# NOL11 – Nucleolar protein 11 in Bos taurus

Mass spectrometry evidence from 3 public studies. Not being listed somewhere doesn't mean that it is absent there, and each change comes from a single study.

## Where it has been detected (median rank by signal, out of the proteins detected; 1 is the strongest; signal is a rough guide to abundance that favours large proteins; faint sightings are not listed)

- MDBK cells (Bos taurus with Caprine alphaherpesvirus 1) — no. 1600 of 3100 (1 study)
- MDBK cells — no. 1600 of 3100 (1 study)
- blastocyst — no. 1500 of 2300 (1 study)
- myoblasts — no. 3000 of 4800 (1 study)